## putative conserved lipoprotein lpph (lppH) in Mycolicibacterium smegmatis

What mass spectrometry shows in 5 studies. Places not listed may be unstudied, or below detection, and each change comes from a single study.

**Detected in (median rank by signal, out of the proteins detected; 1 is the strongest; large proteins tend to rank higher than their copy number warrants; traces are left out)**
  cultured cells; #1500 of 3600 (5 studies, 1100 to 1800)

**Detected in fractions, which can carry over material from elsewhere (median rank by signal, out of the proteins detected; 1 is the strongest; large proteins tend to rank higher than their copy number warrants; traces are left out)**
  cultured cells, ribosomes; #750 of 3100 (1 study)

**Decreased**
  heat shock 45 °C for 3 h vs 37 °C, wild type [Mycolicibacterium smegmatis MC2 155 cultures grown in 7H9 medium]: 1.6x (n=3)